== Os08g0141300 (Os08g0141300 protein), Oryza sativa [Q6YZ10] ==

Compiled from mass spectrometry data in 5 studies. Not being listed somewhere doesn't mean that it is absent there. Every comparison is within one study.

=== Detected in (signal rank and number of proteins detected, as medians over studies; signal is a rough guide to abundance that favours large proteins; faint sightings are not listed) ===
• seedling	rank 1100 of 4200 (1 study)
• leaf	rank 1700 of 7000 (2 studies, 1000 to 2300)
• shoot (Oryza sativa with Rhizoctonia solani)	rank 2500 of 4300 (1 study)
• shoot	rank 2500 of 4300 (1 study)

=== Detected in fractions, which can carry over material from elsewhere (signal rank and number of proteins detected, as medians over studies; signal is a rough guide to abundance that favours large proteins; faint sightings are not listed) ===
• shoot, extracellular vesicles	rank 470 of 3900 (1 study)
• shoot, extracellular vesicles (Oryza sativa with Rhizoctonia solani)	rank 490 of 3300 (1 study)
• etiolated seedling, plasma membrane	rank 380 of 1500 (1 study)
• leaf, plasma membrane	rank 570 of 2000 (1 study)

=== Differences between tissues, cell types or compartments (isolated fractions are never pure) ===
• seed vs leaf — Oryza sativa — 3.9× lower (n=3)